MG 18:1

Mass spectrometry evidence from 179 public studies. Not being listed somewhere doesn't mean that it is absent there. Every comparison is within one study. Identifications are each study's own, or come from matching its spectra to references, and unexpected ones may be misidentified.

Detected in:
blood plasma (Homo sapiens): 25 studies
liver (Mus musculus): 16 studies
blood serum (Mus musculus): 12 studies
blood serum (Homo sapiens): 10 studies
blood plasma (Mus musculus): 7 studies
heart (Mus musculus): 6 studies
feces (Homo sapiens): 5 studies
kidney (Mus musculus): 5 studies
lung (Mus musculus): 4 studies
HEK293 cells (Homo sapiens): 3 studies
blood (Homo sapiens): 3 studies
feces (Mus musculus): 3 studies
sciatic nerve (Mus musculus): 3 studies
cecal contents (Mus musculus): 3 studies
brain (Mus musculus): 3 studies
blood plasma (Rattus norvegicus): 3 studies
skeletal muscle (Bos taurus): 2 studies
urine (Homo sapiens): 2 studies
iPSC-derived microglia (Homo sapiens): 2 studies
cerebral cortex (Mus musculus): 2 studies
skeletal muscle (Mus musculus): 2 studies
cecum (Mus musculus): 2 studies
colon contents (Mus musculus): 2 studies
heart (Rattus norvegicus): 2 studies
liver (Rattus norvegicus): 2 studies
hippocampus (Rattus norvegicus): 2 studies
right ventricle (Rattus norvegicus): 2 studies
cultured cells (Acinetobacter johnsonii): 1 study
cultured cells (Acinetobacter radioresistens): 1 study
eggs (Aedes albopictus): 1 study
inflorescence (Arabidopsis thaliana): 1 study
leaf (Arabidopsis thaliana): 1 study
root (Arabidopsis thaliana): 1 study
cultured cells (Auxenochlorella protothecoides): 1 study
blood plasma (Bos taurus): 1 study
uterine fluid (Bos taurus): 1 study
duodenum (Canis lupus familiaris): 1 study
ileum (Canis lupus familiaris): 1 study
colon (Canis lupus familiaris): 1 study
rectum (Canis lupus familiaris): 1 study
MDCK cells (Canis lupus familiaris): 1 study
mother bulb (Corydalis yanhusuo): 1 study
son bulb (Corydalis yanhusuo): 1 study
head (Drosophila melanogaster): 1 study
fruit (Eriobotrya japonica): 1 study
cultured cells (Escherichia coli): 1 study
feces (Felis catus): 1 study
pancreas (Homo sapiens): 1 study
MDA-MB-468 cells (Homo sapiens): 1 study
cerebrospinal fluid (Homo sapiens): 1 study
scalp (Homo sapiens): 1 study
dried blood spots (Homo sapiens): 1 study
Huh7 cells (Homo sapiens): 1 study
keratinocytes (Homo sapiens): 1 study
melanoma cells (Homo sapiens): 1 study
sputum (Homo sapiens): 1 study
pancreatic cyst fluid (Homo sapiens): 1 study
BeWo cells (Homo sapiens): 1 study
pluripotent stem cells (Homo sapiens): 1 study
induced neurons (Homo sapiens): 1 study
GSC 8-11 cells (Homo sapiens): 1 study
muscle (Homo sapiens): 1 study
PC-3 cells (Homo sapiens): 1 study
K562 cells (Homo sapiens): 1 study
breast milk (Homo sapiens): 1 study
liver (Homo sapiens): 1 study
feces (Homo sapiens with microbial community): 1 study
jejunum lumen (Homo sapiens): 1 study
brain organoids (Homo sapiens): 1 study
saliva (Homo sapiens): 1 study
fallopian tube epithelial cells (Homo sapiens): 1 study
ovarian cancer cells (Homo sapiens): 1 study
A375 cells (Homo sapiens): 1 study
left ventricle (Homo sapiens): 1 study
amniotic fluid (Homo sapiens): 1 study
cerebellum (Homo sapiens): 1 study
inferior temporal gyrus (Homo sapiens): 1 study
rectal tumor (Homo sapiens): 1 study
MIA PaCa-2 cells (Homo sapiens): 1 study
frontal cortex (Homo sapiens): 1 study
microglia (Homo sapiens): 1 study
bronchoalveolar lavage fluid (Macaca mulatta): 1 study
left lung (Macaca mulatta): 1 study
right lung (Macaca mulatta): 1 study
trachea (Macaca mulatta): 1 study
pupa (Megachile rotundata): 1 study
blood plasma (Mirounga angustirostris): 1 study
cultured cells (Mortierella alpina): 1 study
adrenal gland (Mus musculus): 1 study
hindbrain (Mus musculus): 1 study
adipose tissue (Mus musculus): 1 study
retina (Mus musculus): 1 study
dorsal root ganglion (Mus musculus): 1 study
NIH-3T3 cells (Mus musculus): 1 study
glioblastoma neurospheres (Mus musculus): 1 study
placenta (Mus musculus): 1 study
cecal contents (Mus musculus with Clostridioides difficile): 1 study
epididymal adipose tissue (Mus musculus): 1 study
blood serum (Mus musculus with Pseudomonas aeruginosa): 1 study
cecum (Mus musculus with Bacteroides thetaiotaomicron): 1 study
kidney cortex (Mus musculus): 1 study
bone marrow-derived macrophages (Mus musculus): 1 study
cecal contents (Mus musculus with Clostridium sporogenes): 1 study
feces (Mus musculus with Clostridium sporogenes): 1 study
urine (Mus musculus): 1 study
cecal contents (Mus musculus with Bacteroides thetaiotaomicron with Clostridium sporogenes with Escherichia coli): 1 study
cecal contents (Mus musculus with Bacteroides thetaiotaomicron with Clostridium sporogenes with Escherichia coli with Clostridioides difficile): 1 study
blood serum (Mus musculus with Bacteroides thetaiotaomicron with Collinsella aerofaciens with Eubacterium rectale with Parabacteroides distasonis with Edwardsiella tarda): 1 study
blood serum (Mus musculus with Bacteroides thetaiotaomicron): 1 study
blood serum (Mus musculus with Clostridium sporogenes): 1 study
blood serum (Mus musculus with Anaerostipes sp.): 1 study
blood serum (Mus musculus with Citrobacter portucalensis): 1 study
liver tumor (Mus musculus): 1 study
blood plasma (Mus musculus with Plasmodium chabaudi): 1 study
cecum (Mus musculus with Escherichia coli): 1 study
intestinal epithelial cells (Mus musculus): 1 study
cultured kidney cells (Mus musculus): 1 study
lung (Mus musculus with Mycobacterium tuberculosis): 1 study
small intestine (Mus musculus): 1 study
colon mucosa (Mus musculus): 1 study
stomach contents (Mus musculus): 1 study
proximal small intestine contents (Mus musculus): 1 study
mid small intestine contents (Mus musculus): 1 study
distal small intestine contents (Mus musculus): 1 study
bronchoalveolar lavage fluid (Mus musculus): 1 study
gastrocnemius muscle (Mus musculus): 1 study
microglia (Mus musculus): 1 study
cortex (Mus musculus): 1 study
caryopsis (Oryza sativa): 1 study
blood plasma (Ovis aries): 1 study
adipose tissue (Ovis aries): 1 study
carotid artery (Ovis aries): 1 study
pulmonary artery (Ovis aries): 1 study
uterine artery (Ovis aries): 1 study
fruit (Phoenix dactylifera): 1 study
hypothalamus (Rattus norvegicus): 1 study
supraspinatus muscle (Rattus norvegicus): 1 study
amniotic fluid (Rattus norvegicus): 1 study
colon (Rattus norvegicus): 1 study
intestinal neoplasm (Rattus norvegicus): 1 study
blood serum (Rattus norvegicus): 1 study
esophageal epithelium (Rattus norvegicus): 1 study
gastrocnemius muscle (Rattus norvegicus): 1 study
kidney (Rattus norvegicus): 1 study
lung (Rattus norvegicus): 1 study
brown adipose tissue (Rattus norvegicus): 1 study
white adipose tissue (Rattus norvegicus): 1 study
feces (Sus scrofa): 1 study
feces (Sus scrofa with Escherichia coli): 1 study
jejunum (Sus scrofa): 1 study
liver (Sus scrofa): 1 study
blood plasma (Tamiasciurus hudsonicus): 1 study
feces (microbial community with Canis lupus familiaris): 1 study
feces (microbial community with Homo sapiens): 1 study

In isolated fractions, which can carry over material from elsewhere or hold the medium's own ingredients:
cultured cells, culture medium (Acinetobacter johnsonii): 1 study
cultured cells, culture medium (Acinetobacter radioresistens): 1 study
egg, lipid extract (Apis mellifera): 1 study
BeWo cells, culture medium (Homo sapiens): 1 study
frontal cortex, extracellular vesicles (Homo sapiens): 1 study
skeletal muscle, mitochondrial matrix (Mus musculus): 1 study
skeletal muscle, extramitochondrial buffer (Mus musculus): 1 study
skeletal muscle, mitochondria (Mus musculus): 1 study

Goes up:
serum from older men | diabetes vs non-diabetic controls | 2× (n=5)
serum of male C57BL/6 STAM-model mice at 7 weeks of age | STZ plus high-fat diet (STAM) vs control at 7 weeks of age | 2.3× (n=5)
bronchoalveolar lavage fluid of adult male C57BL/6 mice | bleomycin (1 week) vs saline | 1.7× (n=6)
bronchoalveolar lavage fluid of adult male C57BL/6 mice | bleomycin (2 weeks) vs saline | 2.6× (n=6)
mature seeds (caryopses) of rice | cultivar Kasalath (indica) vs cultivar Nipponbare (japonica) | 1.5× (n=4)
cecal content of cefoperazone-treated adult C57BL/6 mice | 30 h after C. difficile challenge vs before challenge | 1.9× (n=7)
cecal contents of adult male Swiss Webster mice | conventional microbiota vs germ-free | 9.6× (n=3)
Escherichia coli BW25113 cells grown in MOPS rich medium vs Escherichia coli BW25113 cells grown in MOPS minimal medium with glucose | MOPS rich medium vs MOPS minimal medium, growth stages pooled | 5.1× (n=12)
dried blood spots from older men | diabetes vs non-diabetic controls | 2× (n=5)
feces of adult male Swiss Webster mice | conventional microbiota vs germ-free | 9.4× (n=3)
intestinal epithelial cells from the proximal small intestine of adult Dars2 fl/fl mice | Dars2 knockout vs control, both Dars2 fl/fl mice given tamoxifen | 4.5× (n=8)
human K562 cells | 1000 nM methotrexate (24 h) vs vehicle | 1.6× (n=10)
liver of adult male mice | chronic 10% CCl4 vs olive oil control | 1.8× (n=6)
lungs of 10-week-old female WT C57BL/6J mice | ozone (2 ppm, 3 h) vs room air in WT mice | 1.5× (n=8)
lungs of 10-week-old female db/db mice vs lungs of 10-week-old female WT C57BL/6J mice | db/db vs WT, both exposed to room air | 1.5× (n=8)
lung tissue of adult male C57BL/6J mice | ozone vs air, both on control water | 2.2× (n=8)
lung tissue of adult male C57BL/6J mice | ozone vs air, both on antibiotic water | 1.9× (n=7)
lung of adult female BALB/c mice | 4 weeks after Mycobacterium tuberculosis infection vs uninfected | 1.6× (n=6)
lung of adult female BALB/c mice | 12 weeks after Mycobacterium tuberculosis infection vs uninfected | 1.5× (n=5)
human MDA-MB-231 breast cancer cells | p38 gamma knockdown vs scrambled control | 1.7× (n=10)
human MDA-MB-468 breast cancer cells | homocysteine medium (12 h) vs methionine medium | 1.9× (n=4)
human MDA-MB-468 breast cancer cells | homocysteine medium (24 h) vs methionine medium | 1.6× (n=4)
human MDA-MB-468 breast cancer cells | homocysteine medium (48 h) vs methionine medium | 3.1× (n=4)
whole pupae of the alfalfa leafcutting bee Megachile rotundata | melanized pupae vs red-eye pupae | 2.8× (n=20)
retina of mice | db/db diabetic vs db/m control | 1.6× (n=10)
son bulbs of field-grown Corydalis yanhusuo | maturity period vs expansion period | 2.5× (n=3)

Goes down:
adipose tissue of 2-week-old newborn lambs | chronic hypoxia vs normoxia | 5.1× (n=5)
blood plasma of male C57BL/6 mice | high-fat diet vs control diet, at 16 weeks | 2.1× (n=10)
plasma of fasted young adult male mice of the Snell line | Snell dwarf vs normal | 2.8× (n=6)
serum of adult male C57BL/6J mice | ozone vs air exposure, both on normal drinking water | 2× (n=8)
serum of 15-month-old male mice | 16 h fast vs fed, SIRT1 overexpression | 2× (n=7)
serum of 15-month-old male mice | 4 h fast vs fed, SIRT1 overexpression | 1.8× (n=7)
serum of 15-month-old male mice | 4 h fast vs fed, SIRT6 overexpression | 2.1× (n=6)
serum of male C57BL/6 STAM-model mice at 4 weeks of age | STZ plus high-fat diet (STAM) vs control at 4 weeks of age | 1.7× (n=5)
caecal contents of adult male conventional C57BL/6J mice | restraint stress (collected immediately) vs naive | 5.3× (n=7)
caecal contents of adult male colonized germ-free C57BL/6J mice | restraint stress (collected immediately) vs naive | 8.4× (n=7)
human feces | Crohn's disease vs healthy controls | 2.3× (n=27)
fruit of apricot cultivar Chuanzhihong stored at 25 °C | 8 days vs 0 days of storage, water control | 4× (n=3)
lungs of C57BL/6 mice | influenza infection (1 day) vs uninfected, in wild-type mice | 2.2× (n=5)
right ventricular free wall of adult male rats | monocrotaline with vehicle vs control | 2× (n=10)
left supraspinatus muscle of rats | 10 days after rotator cuff tear vs before tear | 1.7× (n=5)
left supraspinatus muscle of rats | 60 days after rotator cuff tear vs before tear | 1.8× (n=5)
urine of patients with lung cancer | last week before death vs more than 12 weeks before death | 2.7× (n=26)